Title: Tumor necrosis factor receptor superfamily member 6 (Fas) in Rattus norvegicus

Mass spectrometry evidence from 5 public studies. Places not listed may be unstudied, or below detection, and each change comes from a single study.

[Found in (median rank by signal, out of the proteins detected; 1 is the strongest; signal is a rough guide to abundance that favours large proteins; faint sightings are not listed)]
  blood; #860 of 1400 (1 study)
  thymus; #1800 of 3800 (1 study)

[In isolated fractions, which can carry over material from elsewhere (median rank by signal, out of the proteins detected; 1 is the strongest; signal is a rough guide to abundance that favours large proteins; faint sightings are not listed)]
  cortical neurons, cell surface; #160 of 830 (1 study)

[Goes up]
  NHE6 knockout vs wild type, in hippocampus of young (1.5-month-old) male rats: 1.6-fold (n=7)
  NHE6 knockout vs wild type, in hippocampus of 8.5-month-old male rats: 3.1-fold (n=7)
  Tbx18 transduction vs GFP transduction, in neonatal rat ventricular myocytes in culture: 1.8-fold (n=5)